**Mus musculus Ppp1r9b, Neurabin-2 (entries 1 to 175 of 351)**

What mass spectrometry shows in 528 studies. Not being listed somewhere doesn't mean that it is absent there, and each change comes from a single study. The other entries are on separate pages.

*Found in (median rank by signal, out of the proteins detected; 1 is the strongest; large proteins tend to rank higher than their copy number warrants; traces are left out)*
* mixed forebrain culture: rank 410 of 3300 (1 study)
* hippocampal neurons: rank 700 of 7300 (2 studies, 420 to 970)
* mast cells: rank 670 of 6600 (1 study)
* cultured hippocampal neurons: rank 560 of 4400 (1 study)
* olfactory bulb: rank 520 of 3600 (3 studies, 160 to 630)
* embryo head: rank 800 of 7400 (1 study)
* hippocampus: rank 610 of 4100 (48 studies, middle half 500 to 830)
* striatum: rank 700 of 4900 (10 studies, middle half 590 to 860)
* medial prefrontal cortex: rank 510 of 2400 (1 study)
* prefrontal cortex: rank 790 of 5600 (4 studies, 520 to 910)
* cerebral cortex: rank 760 of 4500 (15 studies, middle half 580 to 990)
* MIN6 cells: rank 1000 of 8300 (1 study)
* cortical neurons (Mus musculus with West Nile virus): rank 820 of 4800 (1 study)
* cortico-hippocampal neurons: rank 740 of 3800 (1 study)
* mesangial cells: rank 710 of 3500 (1 study)
* frontal cortex: rank 900 of 5400 (2 studies, 500 to 1300)
* brain: rank 920 of 5000 (44 studies, middle half 550 to 1200)
* abscess interface (Mus musculus with Staphylococcus aureus): rank 610 of 2200 (1 study)
* glomeruli: rank 1300 of 9700 (1 study)
* cortical neurons: rank 940 of 4900 (9 studies, middle half 720 to 1000)
* thalamus: rank 970 of 5200 (2 studies, 870 to 1100)
* dentate gyrus: rank 860 of 3800 (2 studies, 770 to 940)
* primary neurons: rank 1300 of 9200 (1 study)
* kidney abscess (Mus musculus with Staphylococcus aureus): rank 660 of 2100 (1 study)
* cortical astrocytes: rank 1200 of 6500 (1 study)
* midbrain: rank 1100 of 5100 (1 study)
* spinal cord macrophages: rank 1400 of 8400 (1 study)
* hippocampal slice culture: rank 650 of 1800 (1 study)
* hippocampal CA pyramidal cell layer: rank 960 of 3800 (1 study)
* spinal cord stem cell cultures: rank 1100 of 4900 (1 study)
* kidney cortex: rank 680 of 1800 (1 study)
* splenic red pulp macrophages: rank 1300 of 6400 (1 study)
* podocytes: rank 1200 of 5500 (2 studies, 1100 to 1400)
* activated CD4+ T cells: rank 1100 of 4600 (2 studies, 1000 to 1200)
* preMegE bone marrow progenitors: rank 1100 of 4200 (1 study)
* kidney glomerulus: rank 1600 of 8800 (1 study)
* glomerular endothelial cells: rank 1100 of 4000 (1 study)
* hypothalamus: rank 1100 of 3900 (9 studies, middle half 1100 to 1300)
* cortex: rank 880 of 2500 (5 studies, 200 to 4600)
* forebrain: rank 1200 of 4700 (2 studies, 520 to 1900)
* hematopoietic stem cells: rank 1300 of 5100 (2 studies, 950 to 1600)
* motor cortex: rank 840 of 2100 (1 study)
* Purkinje cells: rank 960 of 2600 (1 study)
* naive CD4+ T cells: rank 1200 of 4200 (2 studies, 690 to 1700)
* cerebellum: rank 1100 of 3600 (11 studies, middle half 980 to 1500)
* C2C12 cells: rank 1600 of 7200 (1 study)
* γδT17 cells: rank 1500 of 6100 (1 study)
* preCFU-E bone marrow progenitors: rank 1300 of 4400 (1 study)
* dentate gyrus granule cell layer: rank 1300 of 3700 (1 study)
* Neuro-2a cells: rank 1700 of 6900 (3 studies, 1700 to 2200)
* NSC-34 cells: rank 1600 of 6300 (1 study)
* induced regulatory T cells: rank 1300 of 3800 (1 study)
* Th2 cells: rank 1800 of 7200 (2 studies, 1600 to 1900)
* soleus muscle: rank 1500 of 4900 (2 studies, 1100 to 1800)
* bone marrow-derived macrophages: rank 1500 of 5100 (11 studies, middle half 1400 to 2200)
* caudate putamen: rank 810 of 1500 (1 study)
* spinal cord neural stem cells: rank 1600 of 5400 (1 study)
* nucleus accumbens: rank 900 of 1700 (4 studies, 610 to 2400)
* brainstem: rank 1500 of 5000 (2 studies, 1500 to 1600)
* ventral tegmental area: rank 1200 of 3200 (1 study)
* retina: rank 1500 of 4500 (10 studies, middle half 1300 to 2400)
* cultured microglia: rank 1900 of 7000 (1 study)
* microglia: rank 1700 of 6000 (9 studies, middle half 1300 to 2000)
* paw skin: rank 1900 of 6900 (2 studies, 1500 to 2200)
* small intestine epithelium: rank 1600 of 4900 (1 study)
* diaphragm: rank 1800 of 6100 (1 study)
* circle of Willis: rank 1400 of 4000 (1 study)
* natural killer cells: rank 1500 of 4600 (2 studies, 1200 to 1900)
* hepatoma cells: rank 2100 of 8600 (1 study)
* bone marrow monocytes: rank 1500 of 4100 (1 study)
* N9 microglia: rank 1800 of 6300 (1 study)
* macrophages: rank 1700 of 5500 (2 studies, 1700 to 1800)
* inhibitory forebrain neurons: rank 1400 of 3800 (1 study)
* colon epithelium (Mus musculus with Citrobacter rodentium): rank 1900 of 6300 (1 study)
* fibroblasts: rank 1900 of 6400 (2 studies, 1500 to 2200)
* medial forebrain bundle: rank 910 of 1500 (1 study)
* bEnd.3 cells: rank 1700 of 5300 (2 studies, 1200 to 2300)
* neural retina: rank 1900 of 6200 (2 studies)
* ventral mesencephalon: rank 930 of 1500 (1 study)
* spleen T cells: rank 1400 of 3300 (1 study)
* spleen: rank 2200 of 7500 (9 studies, middle half 1600 to 2400)
* neural stem cells: rank 1600 of 4000 (3 studies, 380 to 1900)
* bone marrow inflammatory monocytes: rank 2100 of 6700 (1 study)
* femur: rank 2000 of 6200 (1 study)
* embryonic cerebral cortex: rank 2000 of 6200 (2 studies, 1200 to 2900)
* lung neutrophils: rank 1700 of 4200 (1 study)
* astrocytes: rank 2100 of 6800 (2 studies, 2000 to 2300)
* CD4+ T cells: rank 2200 of 7100 (7 studies, 1600 to 2800)
* glomerulus: rank 1700 of 4200 (5 studies, 1400 to 1900)
* liver sinusoidal endothelial cells: rank 2100 of 6500 (1 study)
* naive CD8+ T cells: rank 1800 of 4700 (2 studies, 1500 to 2100)
* neuroblastoma tumor: rank 2400 of 8200 (2 studies, 1700 to 3100)
* thymus: rank 2300 of 7800 (3 studies, 2200 to 2400)
* Th17 cells: rank 2100 of 6000 (1 study)
* bone marrow neutrophils: rank 1700 of 4100 (2 studies, 1400 to 2000)
* calvarial osteoblasts: rank 1900 of 4800 (1 study)
* peritoneal macrophages: rank 2200 of 6800 (1 study)
* colon epithelial cells: rank 2300 of 7300 (2 studies, 2200 to 2400)
* mini-oocytes: rank 2100 of 6000 (1 study)
* spinal cord: rank 1600 of 3400 (4 studies, 1000 to 1800)
* lung: rank 2100 of 5800 (17 studies, middle half 1800 to 3000)
* peritoneal mast cells: rank 1900 of 4700 (1 study)
* AML cells: rank 2100 of 5600 (1 study)
* CD8+ T cells: rank 2300 of 6700 (12 studies, middle half 2100 to 3300)
* blood progenitor cells: rank 2500 of 8300 (1 study)
* E0771 cells: rank 2200 of 6000 (1 study)
* Hoxb8-derived macrophages: rank 2000 of 5100 (2 studies, 1900 to 2100)
* MEF cells: rank 2000 of 5100 (1 study)
* B16-F10 cells: rank 2400 of 7400 (1 study)
* cecal submucosal edema: rank 1300 of 2100 (1 study)
* tenocytes: rank 2300 of 6200 (1 study)
* leukemia stem cells: rank 2200 of 6100 (2 studies, 1600 to 2900)
* preosteoclasts: rank 2200 of 5600 (1 study)
* liver endothelial cells: rank 1900 of 4100 (1 study)
* lineage-negative bone marrow cells: rank 1800 of 4000 (1 study)
* peritoneal exudate cells: rank 2000 of 4700 (1 study)
* immortalized bone marrow-derived macrophages: rank 2000 of 4400 (5 studies, 1300 to 2700)
* intestine: rank 2700 of 7800 (2 studies, 1900 to 3400)
* blood basophils: rank 1800 of 3700 (1 study)
* skin fibroblasts: rank 2200 of 5400 (1 study)
* neocortex: rank 2200 of 5100 (1 study)
* RAW264.7 cells (Mus musculus with Streptococcus suis): rank 1600 of 2800 (1 study)
* alveolar macrophages: rank 1900 of 4000 (1 study)
* pelvis: rank 2400 of 6100 (1 study)
* MutuDC cells: rank 2500 of 6400 (1 study)
* muscle stem cells: rank 2400 of 5900 (2 studies, 1500 to 3300)
* MH22a cells: rank 2500 of 6300 (1 study)
* heart left ventricle: rank 2200 of 5100 (1 study)
* forearm bone: rank 2500 of 6400 (1 study)
* J774A.1 cells: rank 2400 of 5900 (1 study)
* lung fibroblasts: rank 2600 of 7100 (1 study)
* aortic root: rank 1600 of 2400 (1 study)
* cerebral microvessels: rank 1500 of 2300 (1 study)
* BV-2 cells: rank 2500 of 6200 (3 studies, 2400 to 2900)
* ML-1 cells: rank 2700 of 7000 (1 study)
* brain endothelial cells: rank 2400 of 5500 (3 studies, 1400 to 2700)
* epididymal white adipose tissue: rank 2600 of 6200 (3 studies, 2200 to 4700)
* full-grown oocytes: rank 2000 of 3800 (2 studies)
* bone marrow-derived dendritic cells: rank 1900 of 3200 (1 study)
* cortical cultures: rank 2200 of 4200 (1 study)
* ovary: rank 2800 of 6900 (2 studies, 2200 to 3400)
* spermatogonia: rank 2900 of 7300 (1 study)
* embryonic fibroblasts: rank 2600 of 5900 (18 studies, middle half 2000 to 3300)
* RAW264.7 cells: rank 2400 of 5100 (4 studies, 780 to 3300)
* pericytes: rank 2400 of 5000 (1 study)
* reprogrammed hepatocytes: rank 2100 of 3800 (1 study)
* pancreatic islets: rank 2900 of 7200 (4 studies, 2200 to 4000)
* Hoxb8-derived neutrophils: rank 2200 of 3900 (1 study)
* forebrain excitatory neurons: rank 2400 of 4700 (1 study)
* spleen B cells: rank 2700 of 5900 (2 studies, 2500 to 2900)
* skeletal muscle: rank 3100 of 7500 (2 studies, 2500 to 3700)
* T cells: rank 2800 of 6100 (3 studies, 2800 to 3200)
* cortical GFP-negative cells: rank 2300 of 3900 (2 studies, 2200 to 2400)
* gonadal adipose tissue: rank 3000 of 6400 (1 study)
* mIMCD-3 cells: rank 2600 of 5100 (2 studies, 2500 to 2800)
* aorta: rank 2500 of 4400 (3 studies, 2200 to 2700)
* osteoclasts: rank 2200 of 3400 (1 study)
* nucleus pulposus: rank 2400 of 4300 (1 study)
* immortalized macrophages: rank 2600 of 4900 (1 study)
* B cells: rank 2900 of 6000 (3 studies, 2300 to 3200)
* brown adipose tissue: rank 2800 of 5300 (4 studies, 2400 to 3400)
* kidney: rank 2900 of 5900 (16 studies, middle half 2200 to 3100)
* kidney tubules: rank 3000 of 6100 (2 studies, 2400 to 3500)
* gonadal white adipocytes: rank 3300 of 7600 (1 study)
* adipose tissue: rank 3100 of 6500 (1 study)
* Ba/F3 cells: rank 2800 of 5300 (2 studies, 2400 to 3200)
* round spermatids: rank 3000 of 6100 (2 studies, 2900 to 3100)
* BMA3.1A7 cells: rank 2900 of 5500 (1 study)
* kidney medullary cells: rank 2500 of 4200 (1 study)
* synovial fluid cells: rank 2200 of 3100 (1 study)
* oocytes: rank 2300 of 3600 (2 studies, 2200 to 2400)
* liver-recruited macrophages: rank 2600 of 4600 (1 study)
* NIH-3T3 cells: rank 2800 of 5300 (6 studies, 1600 to 3500)
* NCU10K cells: rank 2300 of 3600 (1 study)
* visceral adipose tissue: rank 3100 of 6300 (2 studies, 2300 to 3900)